# TTLL8 Uncharacterized protein, Gallus gallus

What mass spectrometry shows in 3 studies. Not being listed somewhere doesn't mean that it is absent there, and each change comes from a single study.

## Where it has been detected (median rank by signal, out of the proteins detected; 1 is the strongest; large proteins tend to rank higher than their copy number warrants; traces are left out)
- chondrogenic micromass culture | no. 2000 of 5900 (1 study)
- midbrain | no. 2300 of 5800 (1 study)

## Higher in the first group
- day 15 vs day 1 of chondrogenic culture, in chondrogenic micromass cultures from chicken embryonic limb bud chondroprogenitor cells: 1.6-fold (n=3)

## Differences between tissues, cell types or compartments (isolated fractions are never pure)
- migrasomes (collagen) vs cell body, in Gallus gallus embryo cells: 2-fold higher (n=3)